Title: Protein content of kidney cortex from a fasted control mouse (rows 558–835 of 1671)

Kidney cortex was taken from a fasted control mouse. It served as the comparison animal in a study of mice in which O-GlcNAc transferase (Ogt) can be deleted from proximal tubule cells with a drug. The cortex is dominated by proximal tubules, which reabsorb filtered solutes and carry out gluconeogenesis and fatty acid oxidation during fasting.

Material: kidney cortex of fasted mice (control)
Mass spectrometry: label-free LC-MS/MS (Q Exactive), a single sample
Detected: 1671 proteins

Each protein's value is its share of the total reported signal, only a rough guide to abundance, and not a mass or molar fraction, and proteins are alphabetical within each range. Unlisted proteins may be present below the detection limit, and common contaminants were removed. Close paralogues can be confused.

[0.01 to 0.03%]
gene,accession
Acot9/Acot10,Q9R0X4
Acsm5,Q8BGA8
Actn1,Q7TPR4
Actr1b/Actr1a,Q8R5C5
Actr2,P61161
Add1,Q9QYC0
Agps,Q8C0I1
Akr1b1,P45376
Alpl,P09242
Amt,Q8CFA2
Ank3,G5E8K5
Anxa7,Q07076
Apoo,Q9DCZ4
Arf6,P62331
Arhgap1,Q5FWK3
Arsb/Trmt2b,P50429
Aspa,Q8R3P0
Atp5mf,P56135
Atp6v1c1,Q9Z1G3
Atp6v1d,P57746
Atp6v1f,Q9D1K2
Auh,Q9JLZ3
Blvra,Q9CY64
Capzb,P47757
Cbs,Q91WT9
Cct4,P80315
Cct5,P80316
Cct6a/Cct6b,P80317
Cct7,P80313
Cct8,P42932
Chchd4,Q8VEA4
Chil3/Bpifa1/Chil4,O35744
Clpp,O88696
Clta,O08585
Cnn3,Q9DAW9
Col14a1,Q80X19
Col6a1,Q04857
Cox7a2l,Q61387
Cpox,P36552
Cpq,Q9WVJ3
Crat,P47934
Ctsl,P06797
Cyp2d9/Cyp2d10,P11714
Cyp4a14,O35728
Dcxr,Q91X52
Dhfr,P00375
Dhrs1,Q99L04
Eef1b,O70251
Eef1d,P57776
Ehd1,Q9WVK4
Ehd4,Q9EQP2
Eif4a1,P60843
Enpep,P16406
Epb41l3,Q9WV92
Erlin2,Q8BFZ9
Fahd1,Q8R0F8
Fam151a,Q8QZW3
Fech,P22315
Fermt2,Q8CIB5
Folh1,O35409
G6pc1,P35576
Gcat,O88986
Gclc,P97494
Gclm,O09172
Gcsh,Q91WK5
Gdi1,P50396
Glyctk,Q8QZY2
Gnai2,P08752
Gnpda1/Gnpda2,O88958
Gpd1l/Nos1,Q3ULJ0
Gpd2/Ptgfr,Q64521
Gpx4,O70325
Gstm5,P48774
H1-2/H1-4/H1-1/…,P15864
H3c2,P84228
H6pd/Gabpb2,Q8CFX1
Hagh,Q99KB8
Hebp1,Q9R257
Hnrnpab,Q99020
Hnrnpd,Q60668
Hnrnpf,Q9Z2X1
Hnrnpm,Q9D0E1
Hoga1,Q9DCU9
Hsd17b8,P50171
Hsdl2,Q2TPA8
Igsf10,Q3V1M1
Iqgap1/Arhgef37/Kctd19,Q9JKF1
Kgd4,Q9CQX8
Lactb,Q9EP89
Lasp1,Q61792
Lpp,Q8BFW7
Lrpap1,P55302
Macroh2a1/Macroh2a2,Q9QZQ8
Mapt,P10637
Me3,Q8BMF3
Mecr,Q9DCS3
Mgst3,Q9CPU4
Mlec,Q6ZQI3
Mpst,Q99J99
Mrpl12,Q9DB15
Mtnd1,P03888
Mtnd4,P03911
Mtnd5,P03921
Mtpn,P62774
Mug1/Zscan20/Mug2,P28665
Nadk2,Q8C5H8
Nceh1,Q8BLF1
Ndufa11,Q9D8B4
Ndufa2,Q9CQ75
Ndufa3,Q9CQ91
Ndufa6,Q9CQZ5
Ndufb3,Q9CQZ6
Ndufb7,Q9CR61
Ndufb9,Q9CQJ8
Ndufc2,Q9CQ54
Ndufs8,Q8K3J1
Nipsnap2,O55126
Npm1,Q61937
Nqo1,Q64669
Opa1/Tlr8,P58281
P01878,P01878
Pabpc1,P29341
Pacsin2,Q9WVE8
Paics,Q9DCL9
Parva/Parvb,Q9EPC1
Pdia4,P08003
Pdia6,Q922R8
Pepd,Q11136
Pgls,Q9CQ60
Pgrmc1,O55022
Picalm,Q7M6Y3
Ppif,Q99KR7
Psma1,Q9R1P4
Psma4,Q9R1P0
Psma5,Q9Z2U1
Ptgr2,Q8VDQ1
Pura,P42669
Rab1b/Agmat/Rab8b/…,Q9D1G1
Rab2a/Rab2b,P53994
Rab5c/Rab5b,P35278
Rbm3,O89086
Retsat,Q64FW2
Rhoa/Rhob,Q9QUI0
Rpl11,Q9CXW4
Rpl22,P67984
Rpl30,P62889
Rpl9,P51410
Rps15,P62843
Rps17,P63276
Rps28,P62858
Rps3a,P97351
Rps4x,P62702
S100a1,P56565
S100a11,P50543
Samm50/Abcc1,Q8BGH2
Sars1,P26638
Set,Q9EQU5
Sfpq,Q8VIJ6
Slc12a1,P55014
Slc12a3,P59158
Slc13a3,Q91Y63
Slc22a2,O70577
Slc22a6,Q8VC69
Slc25a1,Q8JZU2
Slc25a15,Q9WVD5
St13,Q99L47
Stx7,O70439
Sugct,Q7TNE1
Tagln,P37804
Tcp1,P11983
Tpd52,Q62393
Tpmt/Aff2,O55060
Tsfm,Q9CZR8
Ttc38,A3KMP2
Tuba1c/Tubal3/Tuba8,P68373
Txn2,P97493
Txndc17,Q9CQM5
Uap1l1,Q3TW96
Ube2l3,P68037
Ube2n,P61089
Usp5,P56399
Ybx1/Ybx3,P62960
Ywhag,P61982

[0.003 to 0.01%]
gene,protein id
Acss2,Q9QXG4
Acy1,Q99JW2
Agrn,A2ASQ1
Ap2b1,Q9DBG3
Apmap,Q9D7N9
Apool,Q78IK4
Arf4/Arl11,P61750
Arpc4,P59999
Bcap31,Q61335
Bsg,P18572
Ca3,P16015
Cand1,Q6ZQ38
Chchd2,Q9D1L0
Col6a2,Q02788
Coro1c,Q9WUM4
Dars1,Q922B2
Dctn2,Q99KJ8
Ddc,O88533
Ddx1,Q91VR5
Ddx39b,Q9Z1N5
Ddx3x/D1Pas1/Ddx4/…,Q62167
Echdc3,Q9D7J9
Eci2,Q9WUR2
Ehd3,Q9QXY6
Eif1/Eif1b,P48024
Eif4h,Q9WUK2
Fabp3,P11404
Fis1,Q9CQ92
Fkbp4,P30416
Fmo2,Q8K2I3
Folr1,P35846
Galk1,Q9R0N0
Gnai3/Gnao1,Q9DC51
Gnas/Gnal,P63094
Gstm2/Gstm6,P15626
H2az1,P0C0S6
Hnrnpul2,Q00PI9
Hsd3b4,Q61767
Hsd3b5,Q61694
Krt18/Krt19,P05784
Kyat1,Q8BTY1
Lad1,P57016
Lamc1,P02468
Lgals1,P16045
Lta4h,P24527
Mat2a/Mat1a,Q3THS6
Mcee,Q9D1I5
Micos13,Q8R404
mt-Nd2,P03893
Mtx2,O88441
Myh11/Gabarapl2,O08638
Myl12b,Q3THE2
Naca,Q60817
Naxd,Q9CZ42
Ndufa7,Q9Z1P6
Nsfl1c,Q9CZ44
Nucb1,Q02819
Otub1,Q7TQI3
Pa2g4,P50580
Pcbp2/Pcbp3,Q61990
Pdcd6ip,Q9WU78
Pdk2,Q9JK42
Podxl,Q9R0M4
Ppa1,Q9D819
Ppp2cb,P62715
Prxl2a,Q9CYH2
Psma8,Q9CWH6
Psmb6,Q60692
Psmc3,O88685
Ptgr3,Q8BGC4
Ptma,P26350
Rbp4,Q00724
Rps10,P63325
Rps15a,P62245
Rps19,Q9CZX8
Rps27a/Ubb/Ubqln3,P62983
Rsu1,Q01730
Rtcb,Q99LF4
Sar1b,Q9CQC9
Septin2,P42208
Serpina1d,Q00897
Slc34a1/Slc34a2,Q60825
Slc5a10,Q5SWY8
Slc5a12,Q49B93
Slc6a19,Q9D687
Smpdl3a,P70158
Stoml2,Q99JB2
Tardbp,Q921F2
Timm13,P62075
Timm9,Q9WV98
Tpk1,Q9R0M5
Txnl1,Q8CDN6
Vnn1,Q9Z0K8
Vps29,Q9QZ88
Ywhah,P68510